Title: Small molecules in the brain of young male C57BL/6N mice measured by GC-TOF mass spectrometry

Whole brains were taken from perfused male C57BL/6N mice under 15 months old, as part of a cross-sectional study of aging across the mouse lifespan. Tissue was extracted with an acetonitrile–isopropanol–water mixture, chemically derivatized and analysed by gas chromatography with time-of-flight mass spectrometry. The method mainly captures amino acids, organic acids, sugars, sugar phosphates, fatty acids and sterols.

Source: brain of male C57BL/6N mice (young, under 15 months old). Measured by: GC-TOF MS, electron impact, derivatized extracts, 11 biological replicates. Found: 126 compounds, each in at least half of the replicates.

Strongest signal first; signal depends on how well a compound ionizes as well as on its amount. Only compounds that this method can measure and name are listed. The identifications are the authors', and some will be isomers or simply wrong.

• Creatinine
• Pyroglutamic acid
• Glutamic acid
• myo-Inositol
• N-Acetylaspartic acid
• Lactic acid
• Aspartic acid
• Stearic acid
• Phosphate
• Urea
• Alanine
• 4-Aminobutyric acid
• Glycerol
• Serine
• Taurine
• Glycine
• Glutamine
• Adenosine
• Arachidonic acid
• Pyrophosphate
• Threonic acid
• Inosine
• Citric acid
• Ethanolamine
• Palmitic acid
• Dehydroascorbic acid
• 2,5-Dihydroxypyrazine
• Hypoxanthine
• Leucine
• Glycerol 3-phosphate
• Malic acid
• Tyrosine
• Pelargonic acid
• Proline
• 2-Pyrrolidinone
• Valine
• Nicotinamide
• Phosphoethanolamine
• Threonine
• Isoleucine
• Fumaric acid
• Phenylalanine
• Cysteine
• Ornithine
• Hexitol
• Lysine
• Uridine
• Methionine
• AMP
• Aminomalonic acid
• Asparagine
• Oleic acid
• MG 16:0
• Arabitol
• Lyxitol
• Tryptophan
• 2-Hydroxyglutaric acid
• MG 18:1
• Uracil
• 2-Oxobutanoic acid
• Adenine
• Ribose
• Methionine sulfoxide
• Sorbitol
• Dihydrocholesterol
• Arachidic acid
• Heptadecanoic acid
• Benzoic acid
• IMP
• Xanthine
• 1,5-Anhydroglucitol
• 6-Phosphogluconic acid
• Erythrono-1,4-lactone
• Oxamic acid
• beta-Alanine
• 6-Deoxyglucose
• Gondoic acid
• Guanosine
• 3-Hydroxybutyric acid
• Oxalic acid
• Xylose
• Glycolic acid
• Pentadecanoic acid
• Glucose 1-phosphate
• Isothreonic acid
• 2-Aminoadipic acid
• Inositol 4-phosphate
• Myristic acid
• Parabanic acid
• Succinic acid
• alpha-Tocopherol
• Galactose
• Erythritol
• Glyceric acid
• Xylitol
• Ribitol
• Glucose 6-phosphate
• Pantothenic acid
• Ascorbic acid
• Lactamide
• Glycerol 2-phosphate
• Capric acid
• MG 18:0
• Fructose 6-phosphate
• UDP-N-acetylglucosamine
• Isocitric acid
• Maltose
• N-Acetylglutamic acid
• Erythronic acid
• Putrescine
• Linoleic acid
• Bisphosphoglyceric acid
• Hexose 6-phosphate
• Mannitol
• Pyruvic acid
• Sulfuric acid
• Aconitic acid
• Palmitoleic acid
• N-Acetylgalactosamine
• 1-Methylinosine
• Fructose
• Fructose 1,6-bisphosphate
• 3-Phosphoglyceric acid
• Fucose
• Glucose
• 4-Hydroxyphenyllactic acid

Creatinine can form from creatine during derivatization, and pyroglutamic acid can form from glutamine and glutamate, so both probably overstate what the tissue held.